# ROHU_021115 Electron transfer flavoprotein subunit alpha in Labeo rohita

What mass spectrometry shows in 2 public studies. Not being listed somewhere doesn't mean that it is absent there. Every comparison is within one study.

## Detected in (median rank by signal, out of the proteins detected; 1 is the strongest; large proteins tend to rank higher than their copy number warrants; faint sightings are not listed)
intestine [#430 of 2000 (1 study)]
kidney [#320 of 820 (1 study)]
kidney (Labeo rohita with Edwardsiella tarda) [#420 of 660 (1 study)]